Title: unc-73 – Guanine nucleotide exchange factor UNC-73A, Caenorhabditis elegans

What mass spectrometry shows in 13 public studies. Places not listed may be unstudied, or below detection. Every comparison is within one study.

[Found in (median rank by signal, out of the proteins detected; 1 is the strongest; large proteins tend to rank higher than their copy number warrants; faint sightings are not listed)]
dauer larva  no. 1800 of 3100 (1 study)
whole animal  no. 2500 of 5000 (3 studies, 2100 to 2500)
whole organism  no. 2200 of 3800 (3 studies, 2100 to 2800)
young adult  no. 3000 of 5200 (2 studies, 2500 to 3400)
whole body  no. 3100 of 5000 (2 studies, 3100 to 3200)

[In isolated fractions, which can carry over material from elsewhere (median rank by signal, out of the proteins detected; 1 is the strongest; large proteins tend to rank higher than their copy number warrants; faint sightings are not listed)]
whole-animal lysate, insoluble fraction  no. 690 of 2700 (1 study)

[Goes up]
whole adult C. elegans worms; daf-2(e1370) vs wild type, both at day 15 of adulthood: 3× (n=4)

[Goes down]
whole daf-2(e1370) mutant Caenorhabditis elegans larvae; L3 larvae (exiting dauer) vs dauer larvae: 9.6× (n=3)

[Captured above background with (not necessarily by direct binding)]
streptavidin pull-downs of biotinylated proteins from whole Caenorhabditis elegans animals; DAF-16::TurboID pull-down vs control line pull-down, wild-type background: 150× (n=3)
streptavidin pull-downs of biotinylated proteins from whole Caenorhabditis elegans animals; DAF-16::TurboID pull-down in daf-2(e1370) vs control line pull-down: 89× (n=3)